Title: Cyp310a1 – Probable cytochrome P450 310a1 in Drosophila melanogaster

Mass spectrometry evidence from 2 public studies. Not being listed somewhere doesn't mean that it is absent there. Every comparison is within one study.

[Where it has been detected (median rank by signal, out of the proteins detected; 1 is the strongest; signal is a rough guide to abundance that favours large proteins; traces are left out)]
- larva	no. 2400 of 5000 (1 study)
- prepupa	no. 3300 of 6900 (1 study)

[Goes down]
- Lsp2 knockdown vs control — Drosophila melanogaster prepupae — 1.5-fold (n=6)
- Virilizer knockdown vs lacZ control knockdown — Drosophila S2R+ cells — 2-fold (n=4)